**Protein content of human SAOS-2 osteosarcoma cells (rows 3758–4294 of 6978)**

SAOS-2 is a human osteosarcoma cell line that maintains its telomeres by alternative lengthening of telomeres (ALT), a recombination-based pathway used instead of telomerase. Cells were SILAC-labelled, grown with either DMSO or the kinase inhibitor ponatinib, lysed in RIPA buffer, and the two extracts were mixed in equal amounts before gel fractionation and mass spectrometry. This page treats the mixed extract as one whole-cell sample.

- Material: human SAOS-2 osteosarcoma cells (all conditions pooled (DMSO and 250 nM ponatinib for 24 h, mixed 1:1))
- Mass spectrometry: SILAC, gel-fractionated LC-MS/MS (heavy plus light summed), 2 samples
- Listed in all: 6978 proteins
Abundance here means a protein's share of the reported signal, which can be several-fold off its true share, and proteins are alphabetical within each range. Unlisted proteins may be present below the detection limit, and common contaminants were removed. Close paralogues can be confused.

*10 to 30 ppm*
AAMP; AATF; ABHD17B; ACAP3; ACOT1; ACP6; ACTR5; ACVR1; ADAM15; AGA; AGPAT1; AGTPBP1; AJUBA; AK5; AKT3; ALG9; ALYREF; AMFR; ANAPC1.
ANAPC5; ANKHD1; ANKMY2; ANKS1A; ANXA6; AP1B1; AP1G2; AP3S2/ARPIN; AP4B1; APPL2; ARFGAP3; ARFIP2; ARGLU1; ARHGEF12; ARHGEF17; ARIH1; ARL6IP6; ASAH1; ASAP2.
ATG12; ATG4B; ATP11C; ATP13A3; ATP5MF; ATP6V1F; ATPAF2; AURKA; AVL9; BAIAP2L1; BAP1; BLOC1S1; BLOC1S4; BLTP3B; BMI1/PCGF2; BORCS6; BRD2; BRI3BP; BSG.
C11orf54; C15orf40; C17orf75; C1orf52; CACNA2D1; CALB2; CALCOCO2; CAPN2; CARMIL1; CBX4; CCDC43; CCDC85C; CCDC91; CCN1; CCNB2; CCNK; CCS; CDC123; CDC40.
CDC42EP4; CDK11B; CDR2L; CDYL; CENPM; CEP41; CEP43; CEP78; CEP97; CEPT1; CERCAM; CERS6; CETN2; CFI; CGGBP1; CHD1; CHEK1; CHRAC1; CHTF8.
CLCN3; CLTCL1; CNNM3; CNOT8; COG8; COMMD10; COMMD6; COX11; COX15; CPD; CPQ; CTIF; CUL7; CYP20A1; DCAF11; DCTN5; DDB2; DDX24; DECR2.
DENND10/DENND10P1; DENND4C; DFFA; DGKA; DGUOK; DHPS; DHRS1; DHRSX; DIMT1; DIP2A; DIPK1A; DMXL2; DNAAF10; DNAJB6; DNTTIP2; DOK1; DOLK; DONSON; DPCD.
DSP; DTD1; DYM; EBF2/EBF1; ECSIT; EHHADH; EHMT1; EI24; EIF1B; ELP3; EMC3; EMC8; ENGASE; ENOSF1; EPHX4; ERAL1; ERCC3; ERG28; EXD2.
EXOG; F5GWR2; FADD; FADS1; FAM210A; FAM234B; FDX1; FIGNL1; FOSL2; FOXK2; FRMD6; FUT11; FUT8; G6PC3; GABARAP/GABARAPL1; GADD45GIP1; GALM; GALNT1; GALNT14.
GARRE1; GATD1; GCSH; GEMIN2; GLMP; GLT8D2; GNAI1; GNL2; GOLGA1; GOLGA5; GOLGA7; GOLPH3; GOSR1; GPALPP1; GPAT4; GPATCH11; GPNMB; GTF2H1; GYG2.
HAUS8; HDHD2; HEATR5A; HEXIM1; HIKESHI; HMOX1; HNMT; HPS6; HPSE; HSPG2; IBTK; IFIT1; IFITM3; IFRD2; IFT22; IFT27; IGBP1; IKBKG; INCENP.
INTS4; IRF2BP2; IRS1; ISCA1; ISCU; ISOC2; IVNS1ABP; KATNA1; KBTBD6; KCMF1; KEAP1; KIF13A; KIF1C; KIF20B; KIFAP3; KLHL42; KMT2A; KTI12; KYAT1.
LAMA5; LAMTOR2; LAMTOR5; LGALSL; LMBRD1; LPCAT3; LPIN1; LRCH1; LRCH4; LSM1; LYAR; LYRM4; MAEA; MAN1A2; MAP4; MARCKSL1; MATN2; MCAT; MEAK7.
MECR; MED1; MED15; MED20; MED28; MEN1; MFSD1; MFSD10; MGAT1; MGST1; MGST2; MICA; MICAL3; MICU2; MINPP1; MLF2; MLKL; MLLT1; MLLT11.
MLST8; MMAB; MMGT1; MNAT1; MOCS2; MORC3; MORF4L2; MPG; MPHOSPH6; MPV17L2; MPZL1; MRPL2; MRPL30; MRPL42; MRPS10; MRPS14; MRPS16; MRPS18B; MRPS24.
MRPS28; MRPS34; MRRF; MSH3; MT-CO1; MT-CYB; MTCL1; MTCL2; MTIF2; MTMR9; MTO1; MXRA8; MYEF2; MYO1C; N4BP1; NANP; NAXD; NCAPH2; NDST1.
NDUFA2; NECAP1; NEDD4L; NELFE; NEMP1; NFATC2IP; NFKB1; NFYC; NLE1; NOL10; NOP10; NRAS; NRM; NSD2; NT5C3A; NTAQ1; NUB1; NUDT11/NUDT10; NUDT15.
NUDT16L1; NUDT3; NUDT4; OARD1; OGT; OMA1; ORC4; OSBPL2; P4HA1; PANX3; PAXBP1; PDCL; PDE6D; PEX13; PEX16; PGGT1B; PGS1; PHF10; PHF6.
PHLPP1; PIK3C2A; PIK3R2; PIP4K2A; PLAUR; PLEKHA5; PLEKHM2; PLEKHO2; PLP2; PLXND1; PMS1; PNKD; PNPLA2; PNPLA8; POGLUT1; POLR1E; POLR2G; POLR3A; PPIL3.
PPM1H; PPP2R5A; PRCC; PRCP; PRR11; PRRC2B; PRTFDC1; PSMB10; PSMF1; PSMG4; PTAR1; PTBP3; PTDSS2; PTP4A1; PTPN12; PUDP; PYM1; RAB12; RAB27A.
RAB2B; RAB33B; RABEPK; RALB; RASA1; RASA2; RBM12B; RBM7; REEP1; RETREG2; RETREG3; RILPL1; RIN1; RINT1; RIPOR1; RNF214; RPP25L; RPP40; RRBP1.
RRP8; RUFY3; RXRA; S100A2; SAAL1; SAFB; SASH1; SBF2; SCAF4; SCAMP4; SCLY; SDC1; SDR39U1; SEL1L3; SELENOI; SERPINE1; SGF29; SH3D19; SHQ1.
SIN3B; SIPA1L1; SIRT2; SKA1; SLC16A3; SLC16A7; SLC25A40; SLC26A6; SLC35E1; SLC38A3; SLC39A1; SLC39A10; SLC41A3; SLC52A2; SLC7A11; SMARCA1; SMARCAD1; SMC6; SMIM12.
SMPD1; SNF8; SNRPC; SORBS2; SPAST; SPATS2; SRBD1; SRSF4; STK39; STX2; STXBP5; SVIL; SYNPO; SZRD1; TAB2; TAF10; TAMM41; TBC1D2; TBC1D23.
TCEAL3/TCEAL5/TCEAL6; THBS1; THNSL1; THOC1; THOC3; THOC6; THTPA; TIMM13; TIMM17B; TIMM21; TIMP1; TIMP2; TLK2; TMEM63B; TMSB4X; TOMM7; TONSL; TOP3A; TOP3B.
TOPBP1; TOR2A; TPD52L1; TPRG1L; TRABD; TRAPPC11; TRIM3; TRIM32; TRMT5; TSPAN6; TSPYL5; TTYH3; TUFT1; TUT1; TXNL4A; UBAC1; UBE2A; UBE2D3/UBE2D2; UEVLD.
UFSP2; UIMC1; ULBP2/RAET1G/RAET1L; UNK; UPF3B; URM1; USP16; USP22; USP32; UTP15; UTP25; UTP4; VRK2; VSNL1; WAPL; WARS2; WASF1; WASHC3; WDCP.
WDR13; WDR47; WDR7; WDR81; WIPF2; YAP1; YEATS2; YES1; YIPF3; YLPM1; YY1; ZBTB21; ZC3H4; ZC3H7A; ZFP36L1; ZFYVE1; ZFYVE26; ZHX1; ZMYM3.
ZNF318; ZNF428; ZNF451; ZNF512B; ZNFX1.